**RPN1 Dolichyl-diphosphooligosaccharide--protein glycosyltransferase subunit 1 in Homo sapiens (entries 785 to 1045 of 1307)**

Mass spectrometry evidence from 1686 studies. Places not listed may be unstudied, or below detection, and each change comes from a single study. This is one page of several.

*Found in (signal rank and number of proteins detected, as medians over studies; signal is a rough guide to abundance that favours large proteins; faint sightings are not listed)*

- dentate gyrus | rank 610 of 4900 (1 study)
- germinal vesicle oocytes | rank 680 of 6000 (1 study)
- stratum corneum | rank 520 of 3500 (1 study)
- appendix | rank 400 of 2000 (1 study)
- prostate | rank 450 of 2500 (4 studies, 250 to 800)
- CD3+ T cells | rank 500 of 3100 (1 study)
- infrarenal aorta | rank 440 of 2300 (1 study)
- NLF cells | rank 550 of 3600 (1 study)
- H1944 cells | rank 480 of 2700 (1 study)
- heart left ventricle | rank 510 of 3100 (5 studies, 370 to 1200)
- H460 cells | rank 640 of 4800 (2 studies, 400 to 880)
- bronchoalveolar lavage fluid | rank 530 of 3200 (2 studies, 160 to 910)
- abdominal aorta | rank 230 of 600 (1 study)
- epiretinal membrane | rank 320 of 1200 (1 study)
- naive B cells | rank 540 of 3300 (2 studies, 480 to 610)
- H9 embryonic stem cells | rank 640 of 4600 (1 study)
- kidney tubules | rank 670 of 5000 (1 study)
- tubulointerstitium | rank 340 of 1300 (1 study)
- choroid plexus organoids | rank 770 of 6300 (1 study)
- gingiva | rank 370 of 1400 (1 study)
- Hs 766T cells | rank 470 of 2400 (2 studies, 350 to 600)
- ACHN cells | rank 570 of 3400 (1 study)
- aortic valve | rank 610 of 3800 (1 study)
- A431/CCKBR cells | rank 590 of 3500 (1 study)
- gastric tumor stroma | rank 390 of 1500 (1 study)
- blastocyst | rank 750 of 5800 (1 study)
- thrombus | rank 420 of 1800 (2 studies, 190 to 650)
- SUP-T1 cells | rank 520 of 2700 (2 studies, 370 to 670)
- lymphoma cell lines | rank 970 of 9100 (1 study)
- right ventricle myocardium | rank 520 of 2600 (1 study)
- sputum | rank 490 of 2200 (2 studies, 350 to 620)
- left atrial appendage | rank 480 of 2200 (1 study)
- umbilical artery | rank 230 of 500 (1 study)
- peripheral nerve | rank 220 of 450 (1 study)
- frontal lobe | rank 570 of 3000 (1 study)
- medulla-derived Silk-Ovarioids | rank 250 of 580 (1 study)
- premotor cortex | rank 650 of 3700 (1 study)
- iPSC-derived neural stem cells (Homo sapiens with Zika virus) | rank 410 of 1500 (1 study)
- trigeminal ganglion | rank 510 of 2300 (1 study)
- intervertebral disc | rank 400 of 1400 (1 study)
- mammary gland | rank 330 of 950 (1 study)
- interventricular septum | rank 800 of 5400 (1 study)
- kidney | rank 590 of 3000 (9 studies, middle half 280 to 660)
- femoral artery | rank 660 of 3600 (1 study)
- dermis | rank 520 of 2300 (3 studies, 300 to 600)
- spleen | rank 630 of 3200 (1 study)
- gingival crevicular fluid (Homo sapiens with microbial community) | rank 550 of 2500 (1 study)
- brainstem | rank 700 of 4000 (1 study)
- tear fluid | rank 620 of 3100 (3 studies, 520 to 2000)
- melanoma tumor | rank 580 of 2700 (1 study)
- cerebellar cortex | rank 380 of 1100 (2 studies, 360 to 390)
- subcutaneous adipose tissue | rank 640 of 3100 (4 studies, 280 to 970)
- epidermis of skin equivalent | rank 700 of 3700 (1 study)
- SU-DIPGXIII cells | rank 590 of 2600 (1 study)
- cerebellum | rank 720 of 3700 (5 studies, 540 to 1100)
- meninges | rank 620 of 2800 (2 studies, 340 to 900)
- brain | rank 800 of 4500 (4 studies, 520 to 1400)
- hematopoietic stem cells | rank 700 of 3500 (1 study)
- prostate tumor xenograft | rank 470 of 1500 (1 study)
- blood | rank 710 of 3400 (1 study)
- gastric tumor tissue immune cells | rank 490 of 1600 (1 study)
- B cells | rank 660 of 2900 (3 studies, 560 to 1700)
- anus | rank 620 of 2600 (1 study)
- substantia nigra | rank 700 of 3200 (4 studies, 480 to 980)
- medial ganglionic eminence | rank 340 of 760 (1 study)
- heart | rank 670 of 2800 (5 studies, 300 to 890)
- left ventricle myocardium | rank 680 of 2700 (2 studies, 450 to 900)
- myocardium | rank 700 of 2800 (1 study)
- cerebral arteries | rank 270 of 430 (1 study)
- vertebral bone | rank 250 of 360 (1 study)
- mural thrombus | rank 550 of 1700 (1 study)
- entorhinal cortex | rank 920 of 4800 (1 study)
- iPSC-derived neural stem cells (Homo sapiens with Dengue virus) | rank 510 of 1500 (1 study)
- soleus muscle | rank 930 of 4700 (2 studies, 780 to 1100)
- skin dermal-epidermal junction | rank 410 of 920 (1 study)
- saliva (microbial community with Homo sapiens) | rank 460 of 1100 (1 study)
- arterial media | rank 350 of 670 (1 study)
- inner annulus fibrosus | rank 430 of 970 (1 study)
- striatum | rank 400 of 840 (1 study)
- cerebellar white matter | rank 410 of 890 (1 study)
- cervix | rank 300 of 460 (1 study)
- Flp-In 293 cells | rank 1200 of 7700 (1 study)
- intestine | rank 710 of 2400 (2 studies, 290 to 1100)
- iPSC-derived neural stem cells | rank 570 of 1500 (1 study)
- imBMEP-A cells | rank 870 of 3500 (1 study)
- perirhinal cortex | rank 1000 of 4900 (1 study)
- skeletal muscle | rank 680 of 2100 (17 studies, middle half 560 to 740)
- HEK293T cells (Homo sapiens with Human immunodeficiency virus 1) | rank 420 of 800 (1 study)
- dorsal subventricular zone | rank 410 of 770 (1 study)
- cerebral cortex | rank 1000 of 4600 (6 studies, 380 to 1500)
- circulating osteoprogenitor cells | rank 800 of 2900 (1 study)
- HCT-15 cells | rank 1200 of 5900 (2 studies, 240 to 2100)
- temporal cortex | rank 1000 of 4800 (2 studies, 1000 to 1100)
- lateral ganglionic eminence | rank 420 of 770 (1 study)
- seminal vesicle | rank 650 of 1800 (1 study)
- differentiated SH-SY5Y cells | rank 570 of 1300 (1 study)
- bile | rank 710 of 2000 (2 studies, 590 to 830)
- skeletal muscle fibers | rank 730 of 2200 (7 studies, 330 to 790)
- HEK293T cells (Homo sapiens with Human immunodeficiency virus 2) | rank 460 of 820 (1 study)
- carotid artery | rank 750 of 2200 (1 study)
- RT-112 cells | rank 820 of 2600 (2 studies, 75 to 1600)
- leukocytes | rank 480 of 880 (1 study)
- Hs 578T cells | rank 1300 of 5600 (2 studies, 65 to 2400)
- inner limiting membrane | rank 430 of 670 (1 study)
- Hs68 cells | rank 580 of 1200 (1 study)
- spinal cord | rank 490 of 820 (1 study)
- outer annulus fibrosus | rank 680 of 1500 (1 study)
- sural nerve | rank 540 of 920 (1 study)
- subplate | rank 520 of 830 (1 study)
- NP/inner annulus fibrosus | rank 570 of 990 (1 study)
- medulla oblongata | rank 980 of 2900 (1 study)
- 3D intestinal model (Homo sapiens with Entamoeba histolytica) | rank 640 of 1200 (1 study)
- type 2 skeletal muscle fibers | rank 800 of 1900 (1 study)
- white matter | rank 1100 of 3100 (4 studies, 700 to 1600)
- 3D intestinal model | rank 620 of 1100 (1 study)
- BT-474 cells | rank 1500 of 5800 (4 studies, 280 to 3100)
- colon cancer cells | rank 1500 of 6100 (1 study)
- hippocampus | rank 1300 of 4200 (3 studies, 560 to 1800)
- ocular surface | rank 820 of 1600 (1 study)
- temporal lobe | rank 1300 of 3800 (1 study)
- occipital cortex | rank 1300 of 3800 (1 study)
- type 1 skeletal muscle fibers | rank 930 of 1900 (1 study)
- menstrual blood-derived mesenchymal stem cells | rank 800 of 1300 (1 study)
- frontal cortex | rank 1400 of 3900 (4 studies, 1200 to 2600)
- olfactory bulb | rank 1300 of 3000 (2 studies, 670 to 1900)
- saliva | rank 820 of 1200 (1 study)
- parietal cortex | rank 1500 of 3700 (1 study)
- MDA-MB-436 cells | rank 1000 of 1600 (1 study)
- bone marrow reticulocytes | rank 1000 of 1700 (1 study)
- H1792 cells | rank 1400 of 2900 (1 study)
- dental plaque (microbial community with Homo sapiens) | rank 1400 of 2500 (1 study)
- semen | rank 1200 of 1800 (1 study)
- motor cortex | rank 1600 of 3000 (1 study)
- dorsolateral prefrontal cortex | rank 1600 of 2800 (1 study)

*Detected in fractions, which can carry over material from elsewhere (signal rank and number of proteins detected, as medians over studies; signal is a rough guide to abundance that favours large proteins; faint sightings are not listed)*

- lung adenocarcinoma cell lines, membranes | rank 2 of 2200 (1 study)
- metastatic melanoma tissue, extracellular vesicles | rank 11 of 6000 (1 study)
- HEK293T cells, SEC61b-positive ER membrane vesicles | rank 7 of 1700 (1 study)
- HEK293T cells, REEP5-positive ER membrane vesicles | rank 12 of 3700 (1 study)
- CD138+ myeloma plasma cells, cell surface | rank 6 of 510 (1 study)
- myeloma plasma cells, cell surface | rank 14 of 2000 (1 study)
- Caco-2 cells, membranes | rank 22 of 2600 (1 study)
- RPMI 8226 cells, cell surface | rank 24 of 2900 (2 studies, 17 to 30)
- myeloma cell lines, cell surface | rank 13 of 850 (1 study)
- fibroblasts, mitochondria | rank 24 of 2300 (1 study)
- SHEP21N cells, membranes | rank 30 of 3200 (1 study)
- myoblasts, membranes | rank 30 of 3000 (1 study)
- fetal cortex cerebroids, insoluble extracellular matrix fraction | rank 29 of 2500 (1 study)
- liver, microsomes | rank 37 of 3800 (1 study)
- fibroblasts, organelles | rank 51 of 6700 (1 study)
- HepG2 cells, mitochondria | rank 26 of 1700 (1 study)
- retinal pigment epithelium, mitochondria-enriched fraction | rank 41 of 4100 (1 study)
- PC-3 cells, membranes | rank 46 of 4600 (1 study)
- AMO-1 cells, cell surface | rank 36 of 2600 (3 studies, 32 to 70)
- glioblastoma cells, mitochondria-associated membranes | rank 61 of 7500 (1 study)
- fibroblasts, organelles (Homo sapiens with Murine respirovirus) | rank 58 of 6700 (1 study)
- BV-173 cells, cell surface | rank 36 of 2500 (1 study)
- SH-SY5Y cells, cell surface | rank 36 of 2300 (1 study)
- fibroblasts, mitochondria-enriched membranes | rank 42 of 3100 (1 study)
- Kelly cells, plasma membrane | rank 44 of 3400 (1 study)
- PNT2 cells, membranes | rank 42 of 3000 (1 study)
- rhabdomyosarcoma cells, membranes | rank 53 of 4500 (1 study)
- HAP1 cells, mitochondria | rank 42 of 2700 (1 study)
- pancreatic cancer cell lines, nucleus | rank 43 of 2800 (1 study)
- SK-N-BE(2)-C cells, plasma membrane | rank 58 of 4900 (1 study)
- HCT116 cells, membranes | rank 48 of 3100 (2 studies, 12 to 83)
- L363 cells, cell surface | rank 48 of 3000 (1 study)
- Ewing sarcoma xenograft tumors, plasma membrane (Homo sapiens with Mus musculus) | rank 38 of 1800 (1 study)
- SK-BR-3 cells, membranes | rank 44 of 2500 (1 study)
- K562 cells, mitochondria | rank 51 of 3100 (1 study)
- NB-EBC1 cells, plasma membrane | rank 66 of 5000 (1 study)
- plasma cells, cell surface | rank 59 of 3500 (1 study)
- neuroblastoma xenograft, plasma membrane | rank 66 of 4300 (1 study)
- MM.1S cells, cell surface | rank 55 of 2900 (1 study)
- fibroblasts, nucleus | rank 84 of 6600 (1 study)
- MOLM-13 cells, mitochondria | rank 48 of 2100 (1 study)
- NCI-H358 cells in decellularized lung scaffold, extracellular matrix extract (Homo sapiens with Rattus norvegicus) | rank 57 of 3000 (1 study)
- fibroblasts, nucleus (Homo sapiens with Murine respirovirus) | rank 86 of 6600 (1 study)
- pancreatic cancer cell lines, cell surface | rank 63 of 3600 (1 study)
- TOM-1 cells, cell surface | rank 51 of 2300 (1 study)
- IMR-90 cells, insoluble fraction | rank 91 of 7300 (1 study)
- kidney organoids, cell surface | rank 20 of 350 (1 study)
- HEK293T cells, gel filtration complex fractions | rank 43 of 1500 (1 study)
- SUP-B15 cells, cell surface | rank 54 of 2300 (1 study)
- NLF cells, plasma membrane | rank 80 of 4300 (1 study)
- IMR-5 cells, plasma membrane | rank 84 of 4500 (1 study)
- Huh7 cells, cytoplasm | rank 98 of 5700 (1 study)
- BEL-1 cells, cell surface | rank 63 of 2300 (1 study)
- A549 cells, early endosomes (Homo sapiens with Influenza A virus) | rank 110 of 7400 (1 study)
- trophectoderm stem cells, nanovesicles | rank 62 of 2100 (1 study)
- foreskin fibroblasts, cytoplasm | rank 100 of 5900 (1 study)
- B-ALL cell lines, cell surface | rank 38 of 750 (1 study)
- HEK293T cells, microsomes | rank 110 of 6400 (1 study)
- IMR-90 cells, soluble fraction | rank 120 of 7100 (1 study)
- adipocytes, mitochondria | rank 63 of 2000 (1 study)
- SK-N-AS cells, plasma membrane | rank 93 of 4400 (1 study)
- induced pluripotent stem cells, mitochondria-enriched membranes | rank 82 of 3300 (1 study)
- kidney tubulointerstitium, cellular fraction | rank 64 of 2000 (1 study)
- glomerulus, cellular fraction | rank 69 of 2300 (1 study)
- lung, extracellular vesicles | rank 62 of 1800 (1 study)
- U2OS cells, mitochondria | rank 67 of 2100 (1 study)
- breast, extracellular matrix | rank 34 of 540 (1 study)
- RS4;11 cells, cell surface | rank 79 of 2600 (1 study)
- umbilical vein endothelial cells, mitochondria | rank 83 of 2900 (1 study)
- SH-SY5Y cells, extracellular neuromelanin-like granules | rank 67 of 1900 (1 study)
- EBV B lymphoblastoid cells, cell surface | rank 81 of 2700 (1 study)
- MCF7 cells, membrane and organelle fraction | rank 67 of 1800 (1 study)
- U2OS cells, mitochondria-enriched membranes | rank 98 of 3900 (1 study)
- endothelial cells, insoluble aggregate fraction | rank 15 of 90 (1 study)
- kidney organoids, cellular fraction | rank 100 of 4100 (1 study)
- liver, low-speed pellet | rank 97 of 3600 (1 study)
- HEK293 cells, mitochondria | rank 88 of 2900 (7 studies, 35 to 340)
- NCCIT cells, membranes | rank 96 of 3400 (1 study)
- LAPC-4 cells, extracellular vesicles | rank 120 of 5600 (1 study)
- T47D cells, mitochondria | rank 79 of 2100 (1 study)
- MDA-MB-231 cells, membranes | rank 120 of 4300 (1 study)
- iPSC-derived cortical neurons, insoluble fraction | rank 100 of 3200 (1 study)
- KBM-7 cells, chromatin | rank 100 of 3200 (1 study)
- HEK293T cells, lysosomes | rank 96 of 2700 (1 study)
- appendix, lysosome-enriched fraction | rank 86 of 2100 (1 study)
- KG-1a cells, SMA-resistant membranes | rank 99 of 2700 (1 study)
- HEK293F cells, microsomes | rank 110 of 3500 (1 study)
- SH-SY5Y cells, plasma membrane | rank 140 of 4600 (1 study)
- THP-1 macrophages, lipid droplets | rank 79 of 1600 (1 study)
- dermal fibroblasts, extracellular matrix | rank 75 of 1400 (1 study)
- RPE1 cells, chromatin | rank 140 of 4600 (1 study)
- monocyte-derived macrophages, cell surface | rank 60 of 890 (1 study)
- virions (Human betaherpesvirus 5 with Homo sapiens) | rank 97 of 2300 (2 studies, 89 to 100)
- HEK293T cells, mitochondria | rank 110 of 2800 (3 studies, 73 to 750)
- REH cells, cell surface | rank 98 of 2300 (1 study)
- engineered vascular tissue, ECM-enriched extract (guanidine) | rank 180 of 7800 (1 study)
- engineered vascular tissue, soluble extract | rank 190 of 8100 (1 study)
- IMR-90 cells, lysosomes | rank 76 of 1300 (1 study)
- K562 cells, mitochondria insoluble fraction | rank 110 of 2700 (1 study)
- MDA-MB-231 cells, cell surface | rank 29 of 170 (1 study)
- HEK293 cells, soluble fraction | rank 150 of 4300 (1 study)
- HCT116 cells, nucleus | rank 120 of 3100 (4 studies, 31 to 220)
- ARH-77 cells, cell surface | rank 110 of 2500 (1 study)
- NGP cells, plasma membrane | rank 170 of 5500 (1 study)
- K562 cells, NP-40-soluble fraction | rank 170 of 5400 (1 study)
- K562 cells, lysosomes | rank 140 of 3700 (1 study)
- NCI-H358 tumoroids, extracellular matrix extract | rank 120 of 2500 (1 study)
- gastric mucus, mucus | rank 72 of 970 (1 study)
- SEM cells, cell surface | rank 110 of 2400 (1 study)
- brain microvascular endothelial cells, extracellular vesicles | rank 130 of 2900 (1 study)
- HUVEC, extracellular matrix deposit | rank 97 of 1700 (1 study)
- iPSC-derived cardiac fibroblast matrix, decellularized extracellular matrix | rank 180 of 5700 (1 study)
- skin, amyloid fibril extract | rank 100 of 1900 (1 study)
- KOPN-8 cells, cell surface | rank 110 of 2100 (1 study)
- A549 cells, late endosomes (Homo sapiens with Influenza A virus) | rank 210 of 7200 (1 study)
- retina, RIPA buffer extract | rank 170 of 4600 (1 study)
- cerebral cortex, microvessels | rank 200 of 6100 (1 study)
- HEK293 cells, nucleoplasm | rank 160 of 3700 (2 studies, 120 to 190)
- BJ fibroblasts, protein aggregates | rank 100 of 1500 (1 study)
- virions (Zaire ebolavirus with Homo sapiens) | rank 160 of 3300 (1 study)
- lung fibroblasts, extracellular matrix | rank 79 of 850 (1 study)
- U2OS cells, mitochondrial membranes | rank 160 of 3600 (1 study)
- MCF7 cells, nucleus | rank 86 of 980 (1 study)
- melanoma cells, 40S ribosomal subunits | rank 60 of 460 (1 study)
- kidney organoids, extracellular matrix | rank 170 of 3500 (1 study)
- fetal cortex cerebroids, soluble ECM fraction | rank 150 of 2800 (1 study)
- MRC-5 cells, membranes | rank 120 of 1800 (2 studies, 38 to 210)